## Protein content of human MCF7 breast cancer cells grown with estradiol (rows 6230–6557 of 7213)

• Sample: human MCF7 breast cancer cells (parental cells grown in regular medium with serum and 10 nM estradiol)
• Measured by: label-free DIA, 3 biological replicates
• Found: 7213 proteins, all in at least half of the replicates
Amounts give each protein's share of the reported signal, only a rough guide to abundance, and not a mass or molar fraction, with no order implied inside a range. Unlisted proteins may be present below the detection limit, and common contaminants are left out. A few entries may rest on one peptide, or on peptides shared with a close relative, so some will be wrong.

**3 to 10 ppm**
{"Gene name": "ABCA12", "Protein": "Glucosylceramide transporter ABCA12"}
{"Gene name": "ABCC3", "Protein": "ATP-binding cassette sub-family C member 3"}
{"Gene name": "ABCG2", "Protein": "Broad substrate specificity ATP-binding cassette transporter ABCG2"}
{"Gene name": "ABRAXAS1", "Protein": "BRCA1-A complex subunit Abraxas 1"}
{"Gene name": "ACTMAP", "Protein": "Actin maturation protease"}
{"Gene name": "ADAP1", "Protein": "Arf-GAP with dual PH domain-containing protein 1"}
{"Gene name": "ADCY9", "Protein": "Adenylate cyclase type 9"}
{"Gene name": "ADGRE5", "Protein": "Adhesion G protein-coupled receptor E5"}
{"Gene name": "ADGRG6", "Protein": "Adhesion G-protein coupled receptor G6"}
{"Gene name": "ADNP2", "Protein": "Activity-dependent neuroprotector homeobox protein 2"}
{"Gene name": "AMZ2", "Protein": "Archaemetzincin-2"}
{"Gene name": "ANKRD13A", "Protein": "Ankyrin repeat domain-containing protein 13A"}
{"Gene name": "ANKRD13D", "Protein": "Ankyrin repeat domain-containing protein 13D"}
{"Gene name": "APOBEC3B", "Protein": "DNA dC->dU-editing enzyme APOBEC-3B"}
{"Gene name": "ARHGAP32", "Protein": "Rho GTPase-activating protein 32"}
{"Gene name": "ARHGAP39", "Protein": "Rho GTPase-activating protein 39"}
{"Gene name": "ATG14", "Protein": "Beclin 1-associated autophagy-related key regulator"}
{"Gene name": "AXIN1", "Protein": "Axin-1"}
{"Gene name": "BARD1", "Protein": "BRCA1-associated RING domain protein 1"}
{"Gene name": "C1orf174", "Protein": "UPF0688 protein C1orf174"}
{"Gene name": "C1QTNF3", "Protein": "Complement C1q tumor necrosis factor-related protein 3"}
{"Gene name": "CACNB3", "Protein": "Voltage-dependent L-type calcium channel subunit beta-3"}
{"Gene name": "CALM1/CALM2/CALM3", "Protein": "Calmodulin-1"}
{"Gene name": "CAMK1", "Protein": "Calcium/calmodulin-dependent protein kinase type 1"}
{"Gene name": "CAMK1D", "Protein": "Calcium/calmodulin-dependent protein kinase type 1D"}
{"Gene name": "CBX6", "Protein": "Chromobox protein homolog 6"}
{"Gene name": "CCM2", "Protein": "Cerebral cavernous malformations 2 protein"}
{"Gene name": "CCP110", "Protein": "Centriolar coiled-coil protein of 110 kDa"}
{"Gene name": "CD59", "Protein": "CD59 glycoprotein"}
{"Gene name": "CDK8", "Protein": "Cyclin-dependent kinase 8"}
{"Gene name": "CEBPZOS", "Protein": "Protein CEBPZOS"}
{"Gene name": "CENPT", "Protein": "Centromere protein T"}
{"Gene name": "CEP20", "Protein": "Centrosomal protein 20"}
{"Gene name": "CERS4", "Protein": "Ceramide synthase 4"}
{"Gene name": "CFB", "Protein": "Complement factor B"}
{"Gene name": "CHFR", "Protein": "E3 ubiquitin-protein ligase CHFR"}
{"Gene name": "CHKB", "Protein": "Choline/ethanolamine kinase"}
{"Gene name": "CHPF", "Protein": "Chondroitin sulfate synthase 2"}
{"Gene name": "CLSPN", "Protein": "Claspin"}
{"Gene name": "CLU", "Protein": "Clusterin"}
{"Gene name": "CMC4", "Protein": "Cx9C motif-containing protein 4"}
{"Gene name": "CNKSR1", "Protein": "Connector enhancer of kinase suppressor of ras 1"}
{"Gene name": "CNOT6L", "Protein": "CCR4-NOT transcription complex subunit 6-like"}
{"Gene name": "COA5", "Protein": "Cytochrome c oxidase assembly factor 5"}
{"Gene name": "COBL", "Protein": "Protein cordon-bleu"}
{"Gene name": "COBLL1", "Protein": "Cordon-bleu protein-like 1"}
{"Gene name": "COP1", "Protein": "E3 ubiquitin-protein ligase COP1"}
{"Gene name": "CPN1", "Protein": "Carboxypeptidase N catalytic chain"}
{"Gene name": "CRTC3", "Protein": "CREB-regulated transcription coactivator 3"}
{"Gene name": "CRY2", "Protein": "Cryptochrome-2"}
{"Gene name": "DCLRE1B", "Protein": "5' exonuclease Apollo"}
{"Gene name": "DCP1B", "Protein": "mRNA-decapping enzyme 1B"}
{"Gene name": "DFFA", "Protein": "DNA fragmentation factor subunit alpha"}
{"Gene name": "DGAT1", "Protein": "Diacylglycerol O-acyltransferase 1"}
{"Gene name": "DKK1", "Protein": "Dickkopf-related protein 1"}
{"Gene name": "DNA2", "Protein": "DNA replication ATP-dependent helicase/nuclease DNA2"}
{"Gene name": "DOK1", "Protein": "Docking protein 1"}
{"Gene name": "DR1", "Protein": "Protein Dr1"}
{"Gene name": "DSTYK", "Protein": "Dual serine/threonine and tyrosine protein kinase"}
{"Gene name": "DXO", "Protein": "Decapping and exoribonuclease protein"}
{"Gene name": "EEIG2", "Protein": "EEIG family member 2"}
{"Gene name": "EIF2AK4", "Protein": "eIF-2-alpha kinase GCN2"}
{"Gene name": "EIF4E3", "Protein": "Eukaryotic translation initiation factor 4E type 3"}
{"Gene name": "ELF2", "Protein": "ETS-related transcription factor Elf-2"}
{"Gene name": "ELOVL7", "Protein": "Very long chain fatty acid elongase 7"}
{"Gene name": "EMB", "Protein": "Embigin"}
{"Gene name": "ENPP1", "Protein": "Ectonucleotide pyrophosphatase/phosphodiesterase family member 1"}
{"Gene name": "EPHA1", "Protein": "Ephrin type-A receptor 1"}
{"Gene name": "ERCC8", "Protein": "DNA excision repair protein ERCC-8"}
{"Gene name": "ESPL1", "Protein": "Separin"}
{"Gene name": "FA2H", "Protein": "Fatty acid 2-hydroxylase"}
{"Gene name": "FAM111A", "Protein": "Serine protease FAM111A"}
{"Gene name": "FAM111B", "Protein": "Serine protease FAM111B"}
{"Gene name": "FBXL17", "Protein": "F-box/LRR-repeat protein 17"}
{"Gene name": "FBXO45", "Protein": "F-box/SPRY domain-containing protein 1"}
{"Gene name": "FHIT", "Protein": "Bis(5'-adenosyl)-triphosphatase"}
{"Gene name": "FIRRM", "Protein": "FIGNL1-interacting regulator of recombination and mitosis"}
{"Gene name": "FOXP1", "Protein": "Forkhead box protein P1"}
{"Gene name": "FRMD6", "Protein": "FERM domain-containing protein 6"}
{"Gene name": "FRMD8P1", "Protein": "Putative FERM domain-containing protein FRMD8P1"}
{"Gene name": "FSD1", "Protein": "Fibronectin type III and SPRY domain-containing protein 1"}
{"Gene name": "GAB1", "Protein": "GRB2-associated-binding protein 1"}
{"Gene name": "GALNT10", "Protein": "Polypeptide N-acetylgalactosaminyltransferase 10"}
{"Gene name": "GALNT14", "Protein": "Polypeptide N-acetylgalactosaminyltransferase 14"}
{"Gene name": "GLCCI1", "Protein": "Glucocorticoid-induced transcript 1 protein"}
{"Gene name": "GLUD2", "Protein": "Glutamate dehydrogenase 2, mitochondrial"}
{"Gene name": "GNE", "Protein": "Bifunctional UDP-N-acetylglucosamine 2-epimerase/N-acetylmannosamine kinase"}
{"Gene name": "GON4L/YY1AP1", "Protein": "GON-4-like protein"}
{"Gene name": "GORAB", "Protein": "RAB6-interacting golgin"}
{"Gene name": "GPBP1", "Protein": "Vasculin"}
{"Gene name": "GPR180", "Protein": "Integral membrane protein GPR180"}
{"Gene name": "GPSM1", "Protein": "G-protein-signaling modulator 1"}
{"Gene name": "GTF3A", "Protein": "Transcription factor IIIA"}
{"Gene name": "GZF1", "Protein": "GDNF-inducible zinc finger protein 1"}
{"Gene name": "H2AC20/H2AC18", "Protein": "Histone H2A type 2-C"}
{"Gene name": "H2AC4/H2AC25/H2AC6", "Protein": "Histone H2A type 1-B/E"}
{"Gene name": "HAUS2", "Protein": "HAUS augmin-like complex subunit 2"}
{"Gene name": "HAUS3", "Protein": "HAUS augmin-like complex subunit 3"}
{"Gene name": "HAUS8", "Protein": "HAUS augmin-like complex subunit 8"}
{"Gene name": "HDAC10", "Protein": "Polyamine deacetylase HDAC10"}
{"Gene name": "HDAC7", "Protein": "Histone deacetylase 7"}
{"Gene name": "HEATR5A", "Protein": "HEAT repeat-containing protein 5A"}
{"Gene name": "HES1", "Protein": "Transcription factor HES-1"}
{"Gene name": "HEXD", "Protein": "Hexosaminidase D"}
{"Gene name": "HLA-E", "Protein": "HLA class I histocompatibility antigen, alpha chain E"}
{"Gene name": "HMG20A", "Protein": "High mobility group protein 20A"}
{"Gene name": "HMGN4", "Protein": "High mobility group nucleosome-binding domain-containing protein 4"}
{"Gene name": "HMGN5", "Protein": "High mobility group nucleosome-binding domain-containing protein 5"}
{"Gene name": "HMGXB4", "Protein": "HMG domain-containing protein 4"}
{"Gene name": "IBTK", "Protein": "Inhibitor of Bruton tyrosine kinase"}
{"Gene name": "ICMT", "Protein": "Protein-S-isoprenylcysteine O-methyltransferase"}
{"Gene name": "IFIT3", "Protein": "Interferon-induced protein with tetratricopeptide repeats 3"}
{"Gene name": "IFT56", "Protein": "Intraflagellar transport protein 56"}
{"Gene name": "IL24", "Protein": "Interleukin-24"}
{"Gene name": "INAFM1", "Protein": "Putative transmembrane protein INAFM1"}
{"Gene name": "INSR", "Protein": "Insulin receptor"}
{"Gene name": "INTS15", "Protein": "Integrator complex subunit 15"}
{"Gene name": "IP6K1", "Protein": "Inositol hexakisphosphate kinase 1"}
{"Gene name": "IRF9", "Protein": "Interferon regulatory factor 9"}
{"Gene name": "JPH1", "Protein": "Junctophilin-1"}
{"Gene name": "JUNB", "Protein": "Transcription factor JunB"}
{"Gene name": "KANK2", "Protein": "KN motif and ankyrin repeat domain-containing protein 2"}
{"Gene name": "KAT5", "Protein": "Histone acetyltransferase KAT5"}
{"Gene name": "KAT6A", "Protein": "Histone acetyltransferase KAT6A"}
{"Gene name": "KBTBD4", "Protein": "Kelch repeat and BTB domain-containing protein 4"}
{"Gene name": "KCNK1", "Protein": "Potassium channel subfamily K member 1"}
{"Gene name": "KDM3A", "Protein": "Lysine-specific demethylase 3A"}
{"Gene name": "KIAA1671", "Protein": "Uncharacterized protein KIAA1671"}
{"Gene name": "KLF13", "Protein": "Krueppel-like factor 13"}
{"Gene name": "KLHDC3", "Protein": "Kelch domain-containing protein 3"}
{"Gene name": "KRIT1", "Protein": "Krev interaction trapped protein 1"}
{"Gene name": "KYAT1", "Protein": "Kynurenine--oxoglutarate transaminase 1"}
{"Gene name": "LMBRD2", "Protein": "G-protein coupled receptor-associated protein LMBRD2"}
{"Gene name": "LMF1", "Protein": "Lipase maturation factor 1"}
{"Gene name": "LMO7", "Protein": "LIM domain only protein 7"}
{"Gene name": "LPAR2", "Protein": "Lysophosphatidic acid receptor 2"}
{"Gene name": "LRCH3", "Protein": "DISP complex protein LRCH3"}
{"Gene name": "LTBP3", "Protein": "Latent-transforming growth factor beta-binding protein 3"}
{"Gene name": "MAFK", "Protein": "Transcription factor MafK"}
{"Gene name": "MAGI1", "Protein": "Membrane-associated guanylate kinase, WW and PDZ domain-containing protein 1"}
{"Gene name": "MAPKAP1", "Protein": "Target of rapamycin complex 2 subunit MAPKAP1"}
{"Gene name": "MBTD1", "Protein": "MBT domain-containing protein 1"}
{"Gene name": "MCEE", "Protein": "Methylmalonyl-CoA epimerase, mitochondrial"}
{"Gene name": "MCTP1", "Protein": "Multiple C2 and transmembrane domain-containing protein 1"}
{"Gene name": "MDK", "Protein": "Midkine"}
{"Gene name": "MECP2", "Protein": "Methyl-CpG-binding protein 2"}
{"Gene name": "MED4", "Protein": "Mediator of RNA polymerase II transcription subunit 4"}
{"Gene name": "MFSD6", "Protein": "Major facilitator superfamily domain-containing protein 6"}
{"Gene name": "MGA", "Protein": "MAX gene-associated protein"}
{"Gene name": "MGAT4B", "Protein": "Alpha-1,3-mannosyl-glycoprotein 4-beta-N-acetylglucosaminyltransferase B"}
{"Gene name": "Mgu", "Protein": "Uroporphyrinogen-III synthase"}
{"Gene name": "MITD1", "Protein": "MIT domain-containing protein 1"}
{"Gene name": "MSL3", "Protein": "MSL complex subunit 3"}
{"Gene name": "MTFMT", "Protein": "Methionyl-tRNA formyltransferase, mitochondrial"}
{"Gene name": "MTG2", "Protein": "Mitochondrial ribosome-associated GTPase 2"}
{"Gene name": "MTRES1", "Protein": "Mitochondrial transcription rescue factor 1"}
{"Gene name": "MVP", "Protein": "Major vault protein"}
{"Gene name": "MYCBP2", "Protein": "E3 ubiquitin-protein ligase MYCBP2"}
{"Gene name": "NAA40", "Protein": "N-alpha-acetyltransferase 40"}
{"Gene name": "NAGPA", "Protein": "N-acetylglucosamine-1-phosphodiester alpha-N-acetylglucosaminidase"}
{"Gene name": "NCAPH2", "Protein": "Condensin-2 complex subunit H2"}
{"Gene name": "NCKAP5L", "Protein": "Nck-associated protein 5-like"}
{"Gene name": "NDFIP2", "Protein": "NEDD4 family-interacting protein 2"}
{"Gene name": "NEK3", "Protein": "Serine/threonine-protein kinase Nek3"}
{"Gene name": "NEURL4", "Protein": "Neuralized-like protein 4"}
{"Gene name": "NFKBIE", "Protein": "NF-kappa-B inhibitor epsilon"}
{"Gene name": "NOL4L", "Protein": "Nucleolar protein 4-like"}
{"Gene name": "NR2C2", "Protein": "Nuclear receptor subfamily 2 group C member 2"}
{"Gene name": "NSMAF", "Protein": "Protein FAN"}
{"Gene name": "NUP42", "Protein": "Nucleoporin NUP42"}
{"Gene name": "OSBPL6", "Protein": "Oxysterol-binding protein-related protein 6"}
{"Gene name": "PALM3", "Protein": "Paralemmin-3"}
{"Gene name": "PANX1", "Protein": "Pannexin-1"}
{"Gene name": "PARP16", "Protein": "Protein mono-ADP-ribosyltransferase PARP16"}
{"Gene name": "PARP2", "Protein": "Poly [ADP-ribose] polymerase 2"}
{"Gene name": "PASK", "Protein": "PAS domain-containing serine/threonine-protein kinase"}
{"Gene name": "PET117", "Protein": "Protein PET117 homolog, mitochondrial"}
{"Gene name": "PEX1", "Protein": "Peroxisomal ATPase PEX1"}
{"Gene name": "PEX11G", "Protein": "Peroxisomal membrane protein 11C"}
{"Gene name": "PGM5", "Protein": "Phosphoglucomutase-like protein 5"}
{"Gene name": "PHF12", "Protein": "PHD finger protein 12"}
{"Gene name": "PHF14", "Protein": "PHD finger protein 14"}
{"Gene name": "PHF20L1", "Protein": "PHD finger protein 20-like protein 1"}
{"Gene name": "PHLDA3", "Protein": "Pleckstrin homology-like domain family A member 3"}
{"Gene name": "PHLDB3", "Protein": "Pleckstrin homology-like domain family B member 3"}
{"Gene name": "PI4K2B", "Protein": "Phosphatidylinositol 4-kinase type 2-beta"}
{"Gene name": "PIMREG", "Protein": "Protein PIMREG"}
{"Gene name": "PIP5K1C", "Protein": "Phosphatidylinositol 4-phosphate 5-kinase type-1 gamma"}
{"Gene name": "PKP1", "Protein": "Plakophilin-1"}
{"Gene name": "PLBD1", "Protein": "Phospholipase B-like 1"}
{"Gene name": "PLD2", "Protein": "Phospholipase D2"}
{"Gene name": "PLEKHA7", "Protein": "Pleckstrin homology domain-containing family A member 7"}
{"Gene name": "PLEKHG4", "Protein": "Puratrophin-1"}
{"Gene name": "PLEKHS1", "Protein": "Pleckstrin homology domain-containing family S member 1"}
{"Gene name": "PMS1", "Protein": "PMS1 protein homolog 1"}
{"Gene name": "PNPLA4", "Protein": "Patatin-like phospholipase domain-containing protein 4"}
{"Gene name": "POLM", "Protein": "DNA-directed DNA/RNA polymerase mu"}
{"Gene name": "PPFIBP2", "Protein": "Liprin-beta-2"}
{"Gene name": "PPIP5K1", "Protein": "Inositol hexakisphosphate and diphosphoinositol-pentakisphosphate kinase 1"}
{"Gene name": "PPP1R35", "Protein": "Protein phosphatase 1 regulatory subunit 35"}
{"Gene name": "PPP1R37", "Protein": "Protein phosphatase 1 regulatory subunit 37"}
{"Gene name": "PPP1R9A", "Protein": "Neurabin-1"}
{"Gene name": "PPP6R2", "Protein": "Serine/threonine-protein phosphatase 6 regulatory subunit 2"}
{"Gene name": "PRADC1", "Protein": "Protease-associated domain-containing protein 1"}
{"Gene name": "PRMT9", "Protein": "Protein arginine N-methyltransferase 9"}
{"Gene name": "PRR15", "Protein": "Proline-rich protein 15"}
{"Gene name": "PTBP2", "Protein": "Polypyrimidine tract-binding protein 2"}
{"Gene name": "PTDSS2", "Protein": "Phosphatidylserine synthase 2"}
{"Gene name": "PTPN13", "Protein": "Tyrosine-protein phosphatase non-receptor type 13"}
{"Gene name": "PTPRJ", "Protein": "Receptor-type tyrosine-protein phosphatase eta"}
{"Gene name": "R3HCC1L", "Protein": "Coiled-coil domain-containing protein R3HCC1L"}
{"Gene name": "R3HDM1", "Protein": "R3H domain-containing protein 1"}
{"Gene name": "RAB39B", "Protein": "Ras-related protein Rab-39B"}
{"Gene name": "RAB9B", "Protein": "Ras-related protein Rab-9B"}
{"Gene name": "RABL2A/RABL2B", "Protein": "Rab-like protein 2A"}
{"Gene name": "RAD54B", "Protein": "DNA repair and recombination protein RAD54B"}
{"Gene name": "RASSF8", "Protein": "Ras association domain-containing protein 8"}
{"Gene name": "RBMS1", "Protein": "RNA-binding motif, single-stranded-interacting protein 1"}
{"Gene name": "RICTOR", "Protein": "Rapamycin-insensitive companion of mTOR"}
{"Gene name": "RIPOR1", "Protein": "Rho family-interacting cell polarization regulator 1"}
{"Gene name": "RLF", "Protein": "Zinc finger protein Rlf"}
{"Gene name": "RNF34", "Protein": "E3 ubiquitin-protein ligase RNF34"}
{"Gene name": "RNF41", "Protein": "E3 ubiquitin-protein ligase NRDP1"}
{"Gene name": "RNF5", "Protein": "E3 ubiquitin-protein ligase RNF5"}
{"Gene name": "RPUSD1", "Protein": "RNA pseudouridylate synthase domain-containing protein 1"}
{"Gene name": "RSF1", "Protein": "Remodeling and spacing factor 1"}
{"Gene name": "RWDD2B", "Protein": "RWD domain-containing protein 2B"}
{"Gene name": "S100A14", "Protein": "Protein S100-A14"}
{"Gene name": "SARAF", "Protein": "Store-operated calcium entry-associated regulatory factor"}
{"Gene name": "SDC1", "Protein": "Syndecan-1"}
{"Gene name": "SDHAF1", "Protein": "Succinate dehydrogenase assembly factor 1, mitochondrial"}
{"Gene name": "SEMA3C", "Protein": "Semaphorin-3C"}
{"Gene name": "SEPSECS", "Protein": "O-phosphoseryl-tRNA(Sec) selenium transferase"}
{"Gene name": "SEPTIN5", "Protein": "Septin-5"}
{"Gene name": "SERPINA10", "Protein": "Protein Z-dependent protease inhibitor"}
{"Gene name": "SERPINB9", "Protein": "Serpin B9"}
{"Gene name": "SETD2", "Protein": "Histone-lysine N-methyltransferase SETD2"}
{"Gene name": "SH3BGRL2", "Protein": "SH3 domain-binding glutamic acid-rich-like protein 2"}
{"Gene name": "SH3BP5", "Protein": "SH3 domain-binding protein 5"}
{"Gene name": "SH3KBP1", "Protein": "SH3 domain-containing kinase-binding protein 1"}
{"Gene name": "SHANK2", "Protein": "SH3 and multiple ankyrin repeat domains protein 2"}
{"Gene name": "SHFL", "Protein": "Shiftless antiviral inhibitor of ribosomal frameshifting protein"}
{"Gene name": "SIK3", "Protein": "Serine/threonine-protein kinase SIK3"}
{"Gene name": "SIPA1L3", "Protein": "Signal-induced proliferation-associated 1-like protein 3"}
{"Gene name": "SIVA1", "Protein": "Apoptosis regulatory protein Siva"}
{"Gene name": "SLC16A3", "Protein": "Monocarboxylate transporter 4"}
{"Gene name": "SLC25A44", "Protein": "Solute carrier family 25 member 44"}
{"Gene name": "SLC30A5", "Protein": "Proton-coupled zinc antiporter SLC30A5"}
{"Gene name": "SLC35F2", "Protein": "Solute carrier family 35 member F2"}
{"Gene name": "SLC6A6", "Protein": "Sodium- and chloride-dependent taurine transporter"}
{"Gene name": "SLC6A9", "Protein": "Sodium- and chloride-dependent glycine transporter 1"}
{"Gene name": "SLC9A8", "Protein": "Sodium/hydrogen exchanger 8"}
{"Gene name": "SLIT1", "Protein": "Slit homolog 1 protein"}
{"Gene name": "SNAPC3", "Protein": "snRNA-activating protein complex subunit 3"}
{"Gene name": "SNX21", "Protein": "Sorting nexin-21"}
{"Gene name": "SP110", "Protein": "Sp110 nuclear body protein"}
{"Gene name": "SP2", "Protein": "Transcription factor Sp2"}
{"Gene name": "SPINDOC", "Protein": "Spindlin interactor and repressor of chromatin-binding protein"}
{"Gene name": "STARD5", "Protein": "StAR-related lipid transfer protein 5"}
{"Gene name": "STIM2", "Protein": "Stromal interaction molecule 2"}
{"Gene name": "SUOX", "Protein": "Sulfite oxidase, mitochondrial"}
{"Gene name": "TANGO2", "Protein": "Transport and Golgi organization protein 2 homolog"}
{"Gene name": "TASOR2", "Protein": "Protein TASOR 2"}
{"Gene name": "TGFB1", "Protein": "Transforming growth factor beta-1 proprotein"}
{"Gene name": "THBS4", "Protein": "Thrombospondin-4"}
{"Gene name": "TINF2", "Protein": "TERF1-interacting nuclear factor 2"}
{"Gene name": "TMCC1", "Protein": "Transmembrane and coiled-coil domains protein 1"}
{"Gene name": "TMEM134", "Protein": "Transmembrane protein 134"}
{"Gene name": "TMEM186", "Protein": "Transmembrane protein 186"}
{"Gene name": "TNFRSF10B", "Protein": "Tumor necrosis factor receptor superfamily member 10B"}
{"Gene name": "TNS3", "Protein": "Tensin-3"}
{"Gene name": "TRIM41", "Protein": "E3 ubiquitin-protein ligase TRIM41"}
{"Gene name": "TUBD1", "Protein": "Tubulin delta chain"}
{"Gene name": "TYK2", "Protein": "Non-receptor tyrosine-protein kinase TYK2"}
{"Gene name": "TYW3", "Protein": "tRNA wybutosine-synthesizing protein 3 homolog"}
{"Gene name": "UBAC1", "Protein": "Ubiquitin-associated domain-containing protein 1"}
{"Gene name": "UBE2J2", "Protein": "Ubiquitin-conjugating enzyme E2 J2"}
{"Gene name": "UGCG", "Protein": "Ceramide glucosyltransferase"}
{"Gene name": "UPF3A", "Protein": "Regulator of nonsense transcripts 3A"}
{"Gene name": "USP25", "Protein": "Ubiquitin carboxyl-terminal hydrolase 25"}
{"Gene name": "USP38", "Protein": "Ubiquitin carboxyl-terminal hydrolase 38"}
{"Gene name": "VEZT", "Protein": "Vezatin"}
{"Gene name": "VNN2", "Protein": "Pantetheine hydrolase VNN2"}
{"Gene name": "WASHC2C", "Protein": "WASH complex subunit 2C"}
{"Gene name": "WDR45", "Protein": "WD repeat domain phosphoinositide-interacting protein 4"}
{"Gene name": "WDR83OS", "Protein": "PAT complex subunit Asterix"}
{"Gene name": "WRN", "Protein": "Bifunctional 3'-5' exonuclease/ATP-dependent helicase WRN"}
{"Gene name": "YAF2", "Protein": "YY1-associated factor 2"}
{"Gene name": "YEATS2", "Protein": "YEATS domain-containing protein 2"}
{"Gene name": "ZBTB1", "Protein": "Zinc finger and BTB domain-containing protein 1"}
{"Gene name": "ZBTB11", "Protein": "Zinc finger and BTB domain-containing protein 11"}
{"Gene name": "ZBTB40", "Protein": "Zinc finger and BTB domain-containing protein 40"}
{"Gene name": "ZC3H11B", "Protein": "Zinc finger CCCH domain-containing protein 11B"}
{"Gene name": "ZCCHC2", "Protein": "Zinc finger CCHC domain-containing protein 2"}
{"Gene name": "ZDHHC12", "Protein": "Palmitoyltransferase ZDHHC12"}
{"Gene name": "ZDHHC21", "Protein": "Palmitoyltransferase ZDHHC21"}
{"Gene name": "ZFC3H1", "Protein": "Zinc finger C3H1 domain-containing protein"}
{"Gene name": "ZFHX3", "Protein": "Zinc finger homeobox protein 3"}
{"Gene name": "ZFP64", "Protein": "Zinc finger protein 64"}
{"Gene name": "ZFYVE1", "Protein": "Zinc finger FYVE domain-containing protein 1"}
{"Gene name": "ZFYVE27", "Protein": "Protrudin"}
{"Gene name": "ZMYND11", "Protein": "Zinc finger MYND domain-containing protein 11"}
{"Gene name": "ZNF277", "Protein": "Zinc finger protein 277"}
{"Gene name": "ZNF385A", "Protein": "Zinc finger protein 385A"}
{"Gene name": "ZNF581", "Protein": "Zinc finger protein 581"}
{"Gene name": "ZNF654", "Protein": "Zinc finger protein 654"}
{"Gene name": "ZZZ3", "Protein": "ZZ-type zinc finger-containing protein 3"}

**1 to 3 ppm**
{"Symbol": "ALS2", "Description": "Alsin"}
{"Symbol": "ARSD", "Description": "Arylsulfatase D"}
{"Symbol": "CDC37L1", "Description": "Hsp90 co-chaperone Cdc37-like 1"}
{"Symbol": "CINP", "Description": "Cyclin-dependent kinase 2-interacting protein"}
{"Symbol": "DOCK5", "Description": "Dedicator of cytokinesis protein 5"}
{"Symbol": "DPYSL5", "Description": "Dihydropyrimidinase-related protein 5"}
{"Symbol": "EOGT", "Description": "EGF domain-specific O-linked N-acetylglucosamine transferase"}
{"Symbol": "EPHA2", "Description": "Ephrin type-A receptor 2"}
{"Symbol": "FAAP100", "Description": "Fanconi anemia core complex-associated protein 100"}
{"Symbol": "FBXO5", "Description": "F-box only protein 5"}
{"Symbol": "HDAC4", "Description": "Histone deacetylase 4"}
{"Symbol": "IGFBP3", "Description": "Insulin-like growth factor-binding protein 3"}
{"Symbol": "IRF5", "Description": "Interferon regulatory factor 5"}
{"Symbol": "MCUB", "Description": "Calcium uniporter regulatory subunit MCUb, mitochondrial"}
{"Symbol": "MDM4", "Description": "Protein Mdm4"}
{"Symbol": "PANK1", "Description": "Pantothenate kinase 1"}
{"Symbol": "RRAS", "Description": "Ras-related protein R-Ras"}
{"Symbol": "SAMD11", "Description": "Sterile alpha motif domain-containing protein 11"}
{"Symbol": "STN1", "Description": "CST complex subunit STN1"}
{"Symbol": "TIMP1", "Description": "Metalloproteinase inhibitor 1"}
{"Symbol": "TMEM87B", "Description": "Transmembrane protein 87B"}